## CXCL17, C-X-C motif chemokine 17 in Homo sapiens

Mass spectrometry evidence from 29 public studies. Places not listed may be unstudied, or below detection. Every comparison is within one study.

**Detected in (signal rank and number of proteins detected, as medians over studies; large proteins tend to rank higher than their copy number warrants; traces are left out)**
• tear fluid | rank 190 of 2100 (8 studies, middle half 130 to 340)
• nasal epithelium ALI culture | rank 530 of 4300 (1 study)
• bronchoalveolar lavage fluid | rank 310 of 1400 (2 studies, 190 to 440)
• nasal epithelium ALI culture (Homo sapiens with Severe acute respiratory syndrome coronavirus 2) | rank 540 of 4300 (1 study)
• air-liquid interface bronchial epithelial cultures (Homo sapiens with Rhinovirus C) | rank 420 of 1900 (1 study)
• bronchial epithelial cells | rank 750 of 3700 (1 study)
• sputum | rank 640 of 2000 (1 study)
• nasal secretions | rank 540 of 1400 (1 study)
• ocular surface | rank 660 of 1600 (1 study)
• tear fluid and conjunctival cells | rank 750 of 1100 (1 study)
• alveolar type 2 epithelial cells | rank 1300 of 2600 (1 study)
• lung | rank 2800 of 7300 (4 studies, 1900 to 4100)
• olfactory mucosa | rank 2100 of 3300 (1 study)
• esophagus | rank 4000 of 6000 (1 study)

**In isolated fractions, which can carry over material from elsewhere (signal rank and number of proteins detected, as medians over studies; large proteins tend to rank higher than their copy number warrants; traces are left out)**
• lung, insoluble fraction | rank 74 of 1400 (1 study)
• lung scaffold, decellularized extracellular matrix | rank 140 of 480 (1 study)

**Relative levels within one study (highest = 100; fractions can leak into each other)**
• HCC70 cells 100, HCC1954 cells 24, HCC1937 cells 15, HCC1569 cells 6, down to MCF7 cells 5

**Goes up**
• nsp15 H235A EndoU mutant vs wild-type SARS-CoV-2 (72 h) — human stem cell-derived lung alveolar type II epithelial cells — quantified only in H235A 72h (n=3)
• nsp15 K290A EndoU mutant vs wild-type SARS-CoV-2 (72 h) — human stem cell-derived lung alveolar type II epithelial cells — quantified only in K290A 72h (n=3)

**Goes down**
• lung tumor vs normal tumor-adjacent tissue — lung tissue of non-small cell lung cancer patients — 2.5-fold (n=25)
• squamous cell carcinoma vs adenocarcinoma — early-stage non-small cell lung cancer tumours — 1.8-fold (n=32)
• large cell neuroendocrine carcinoma vs adenocarcinoma — early-stage non-small cell lung cancer tumours — 1.7-fold (n=10)